# Aspergillus fumigatus alp1, Alkaline protease 1 [P28296]

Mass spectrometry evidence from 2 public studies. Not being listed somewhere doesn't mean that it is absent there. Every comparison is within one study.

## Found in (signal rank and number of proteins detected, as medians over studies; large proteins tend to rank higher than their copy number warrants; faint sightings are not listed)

- mycelium	no. 680 of 1300 (1 study)

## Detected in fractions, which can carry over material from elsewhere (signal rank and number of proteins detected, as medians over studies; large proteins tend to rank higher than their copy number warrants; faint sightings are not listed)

- conidia, cell surface	no. 24 of 230 (1 study)

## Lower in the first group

- mycelium of Aspergillus fumigatus ATCC 40014 grown in YPD broth; tebuconazole (0.5 µg/mL, 24 h) vs untreated: quantified only in control (n=3)